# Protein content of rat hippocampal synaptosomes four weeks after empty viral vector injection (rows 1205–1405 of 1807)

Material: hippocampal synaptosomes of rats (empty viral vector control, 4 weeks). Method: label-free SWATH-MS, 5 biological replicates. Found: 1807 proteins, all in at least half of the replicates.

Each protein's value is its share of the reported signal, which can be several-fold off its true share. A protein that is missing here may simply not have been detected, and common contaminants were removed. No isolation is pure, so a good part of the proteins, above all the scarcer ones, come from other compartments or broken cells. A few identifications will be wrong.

1205. Dagla — 77 ppm
1206. Atic — 77 ppm
1207. Kcnma1 — 77 ppm
1208. Prrt3 — 77 ppm
1209. Farp1 — 77 ppm
1210. Ggt7 — 77 ppm
1211. Grhpr — 77 ppm
1212. Rheb — 77 ppm
1213. Q6P6U2 — 77 ppm
1214. Fam120a — 76 ppm
1215. Aifm3 — 76 ppm
1216. Rundc3a — 76 ppm
1217. Nme2 — 76 ppm
1218. Slc25a10 — 76 ppm
1219. Rnh1 — 76 ppm
1220. Nudt3 — 76 ppm
1221. Psmb3 — 76 ppm
1222. Poldip2 — 76 ppm
1223. Abca8a — 75 ppm
1224. Arfip2 — 75 ppm
1225. Capn2 — 75 ppm
1226. Psma3 — 75 ppm
1227. Pcsk1n — 75 ppm
1228. Vat1l — 74 ppm
1229. Oxsm — 74 ppm
1230. Cpd — 74 ppm
1231. Lrrtm1 — 74 ppm
1232. Slc16a1 — 73 ppm
1233. Pde1a — 73 ppm
1234. Wdr47 — 73 ppm
1235. Ca1 — 73 ppm
1236. Mthfd1 — 73 ppm
1237. Thop1 — 73 ppm
1238. Slc44a1 — 73 ppm
1239. Bcat1 — 73 ppm
1240. D3ZT16 — 73 ppm
1241. Coq9 — 73 ppm
1242. Sort1 — 73 ppm
1243. Adgrl3 — 73 ppm
1244. Nefh — 72 ppm
1245. Arf5 — 72 ppm
1246. Mtfr1l — 72 ppm
1247. Shisa7 — 72 ppm
1248. Thnsl1 — 72 ppm
1249. Fyn — 72 ppm
1250. Ctnna1 — 71 ppm
1251. Mtx1 — 71 ppm
1252. Acp6 — 71 ppm
1253. Nedd4l — 70 ppm
1254. Ipo7 — 70 ppm
1255. Ptprg — 70 ppm
1256. Rab18 — 70 ppm
1257. Sh3gl1 — 70 ppm
1258. Snx2 — 69 ppm
1259. Ccny — 69 ppm
1260. Emc2 — 69 ppm
1261. Enpp5 — 69 ppm
1262. Sh3kbp1 — 69 ppm
1263. Nipsnap3b — 69 ppm
1264. Dhrs7b — 69 ppm
1265. Scamp3 — 69 ppm
1266. Ech1 — 69 ppm
1267. Src — 69 ppm
1268. Vcl — 69 ppm
1269. Timm9 — 68 ppm
1270. Tomm40l — 68 ppm
1271. Sec14l2 — 68 ppm
1272. Pi4k2a — 68 ppm
1273. Ppp1r12a — 68 ppm
1274. Rhot2 — 68 ppm
1275. Gria3 — 68 ppm
1276. Tusc3 — 68 ppm
1277. Gars1 — 68 ppm
1278. Fv1 — 67 ppm
1279. Tnik — 67 ppm
1280. Elmo2 — 67 ppm
1281. Vps26a — 67 ppm
1282. Q5XIN4 — 67 ppm
1283. Gucy1b1 — 67 ppm
1284. Rnpep — 67 ppm
1285. Tbcb — 67 ppm
1286. Q9QX81 — 67 ppm
1287. Prodh — 67 ppm
1288. Dnajb6 — 67 ppm
1289. Q5U2S7 — 67 ppm
1290. Stmn1 — 67 ppm
1291. Psmb6l1 — 66 ppm
1292. D3ZZM9 — 66 ppm
1293. Nap1l1 — 65 ppm
1294. Ptges2 — 65 ppm
1295. Srp68 — 65 ppm
1296. Rmdn1 — 65 ppm
1297. Fbxl16 — 64 ppm
1298. Cars2 — 64 ppm
1299. Cnn3 — 64 ppm
1300. Atp2b2 — 64 ppm
1301. Mob4 — 64 ppm
1302. Hsd11b1 — 64 ppm
1303. B0BMX3 — 64 ppm
1304. Psmd7 — 64 ppm
1305. Synj2bp — 63 ppm
1306. Acad8 — 63 ppm
1307. Acsl3 — 63 ppm
1308. Uqcc1 — 63 ppm
1309. Wipf3 — 63 ppm
1310. Nit2 — 63 ppm
1311. Hsd17b8 — 63 ppm
1312. Slc7a14 — 63 ppm
1313. Tm9sf4 — 63 ppm
1314. Pip4k2b — 63 ppm
1315. Srm — 63 ppm
1316. Pon2 — 62 ppm
1317. D3ZPE5 — 62 ppm
1318. Guk1 — 62 ppm
1319. Ngef — 62 ppm
1320. Agpat3 — 62 ppm
1321. Txndc12 — 62 ppm
1322. Copg2 — 62 ppm
1323. Fah — 62 ppm
1324. Rab23 — 62 ppm
1325. Uqcrh — 62 ppm
1326. Agpat1 — 62 ppm
1327. Pnpt1 — 62 ppm
1328. Fkbp4 — 62 ppm
1329. Daam1 — 62 ppm
1330. Ppp2r5d — 62 ppm
1331. Psmc1 — 61 ppm
1332. Ndufs6 — 61 ppm
1333. Dctn4 — 61 ppm
1334. Arhgap44 — 61 ppm
1335. A0A0G2K1U9 — 61 ppm
1336. Pycr3 — 61 ppm
1337. Etl4 — 61 ppm
1338. Nlgn2 — 61 ppm
1339. Ttc7b — 60 ppm
1340. Ppp2r5e — 60 ppm
1341. Ptprs — 60 ppm
1342. Ntrk2 — 60 ppm
1343. F1LQ26 — 60 ppm
1344. Gad1 — 60 ppm
1345. Armcx3 — 60 ppm
1346. M0RBS9 — 60 ppm
1347. Hdhd2 — 60 ppm
1348. Uso1 — 60 ppm
1349. Rasgrf1 — 60 ppm
1350. Csde1 — 60 ppm
1351. Lnpep — 60 ppm
1352. Psmc2 — 60 ppm
1353. Sptan1 — 59 ppm
1354. A0A0G2JTT4 — 59 ppm
1355. Camk1d — 59 ppm
1356. Robo2 — 59 ppm
1357. A0A0G2K7Q8 — 59 ppm
1358. Adpgk — 59 ppm
1359. Aldh1a1 — 58 ppm
1360. Coq6 — 57 ppm
1361. Prune2 — 57 ppm
1362. Fam171a2 — 57 ppm
1363. Ranbp1 — 57 ppm
1364. Q6AZ35 — 57 ppm
1365. Taldo1 — 57 ppm
1366. Mcat — 57 ppm
1367. B5DFI3 — 57 ppm
1368. Eif3e — 57 ppm
1369. Vamp7 — 56 ppm
1370. Serbp1 — 56 ppm
1371. Cyld — 56 ppm
1372. Map2k4 — 56 ppm
1373. Cul2 — 56 ppm
1374. Isyna1 — 56 ppm
1375. Lysmd1 — 56 ppm
1376. Pecr — 56 ppm
1377. Rida — 56 ppm
1378. F1MAB9 — 55 ppm
1379. 6430548M08Rikl — 55 ppm
1380. Txnrd1 — 55 ppm
1381. Slc14a1 — 55 ppm
1382. Scfd1 — 55 ppm
1383. Ero1a — 55 ppm
1384. Calcoco1 — 55 ppm
1385. Rgs7bp — 55 ppm
1386. Eif4h — 55 ppm
1387. LOC100362366 — 55 ppm
1388. Yjefn3 — 55 ppm
1389. Grin2a — 55 ppm
1390. Ak3 — 55 ppm
1391. Twf2 — 54 ppm
1392. Sacm1l — 54 ppm
1393. Psmc5 — 54 ppm
1394. Plxnb2 — 54 ppm
1395. Atp6v1g1 — 54 ppm
1396. A0A0G2K093 — 54 ppm
1397. Csnk2a2 — 54 ppm
1398. Cope — 54 ppm
1399. Eif3a — 54 ppm
1400. Gstm7 — 53 ppm
1401. Shank3 — 53 ppm
1402. Aip — 53 ppm
1403. Scn1b — 53 ppm
1404. Ruvbl2 — 53 ppm
1405. Ntrk3 — 53 ppm